Liver metabolites of Tbx3 knockout mice after three weeks of intermittent fasting versus ad libitum feeding

Mice lacking Tbx3 were switched to intermittent fasting for three weeks or kept on ad libitum feeding, and polar metabolites and lipids were extracted from whole liver. Tbx3 is a T-box transcription factor expressed in pericentral hepatocytes downstream of WNT signalling, one of the pathways proposed to drive hepatocyte proliferation when feeding switches to intermittent fasting.

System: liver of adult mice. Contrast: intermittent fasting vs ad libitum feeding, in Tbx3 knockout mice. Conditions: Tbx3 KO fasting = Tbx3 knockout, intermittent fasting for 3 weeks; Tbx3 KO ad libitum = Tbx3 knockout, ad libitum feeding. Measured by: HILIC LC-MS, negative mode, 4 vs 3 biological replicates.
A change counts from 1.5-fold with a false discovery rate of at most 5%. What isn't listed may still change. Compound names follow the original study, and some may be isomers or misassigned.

Of 178 compounds compared, 9 were higher and 8 lower in “Tbx3 KO fasting” than in “Tbx3 KO ad libitum”.

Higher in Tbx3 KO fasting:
5-Methyluridine: 2.8-fold, 4/4 agree; LPE 16:1: 2.2-fold, 4/4 agree; Isovalerylglycine: 2-fold, 4/4 agree; PE 36:5: 1.9-fold, 4/4 agree; Xanthosine: 1.9-fold, 4/4 agree; LPE 16:0: 1.7-fold, 4/4 agree; Uracil: 1.7-fold, 4/4 agree; PE 36:4: 1.6-fold, 4/4 agree; LPE 18:0: 1.6-fold, 4/4 agree.

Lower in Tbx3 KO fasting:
Ophthalmic acid: 4.4-fold, 4/4 agree; Thymidine: 3-fold, 4/4 agree; PG 40:8: 2.6-fold, 4/4 agree; gamma-Glutamylleucine: 2.3-fold, 4/4 agree; Aspartic acid: 2.2-fold, 4/4 agree; 2'-Deoxyuridine: 2.1-fold, 4/4 agree; UDP-N-acetylglucosamine: 1.6-fold, 4/4 agree; Phosphoethanolamine: 1.6-fold, 4/4 agree.

Pyrimidine metabolites split in direction: thymidine and 2'-deoxyuridine are lower under intermittent fasting, while uracil and 5-methyluridine are higher. Ophthalmic acid and gamma-glutamylleucine, both products of gamma-glutamyl enzymes of the glutathione pathway, are lower. Liver metabolite levels are sensitive to the time since the last meal, so the feeding state at harvest could shape these differences.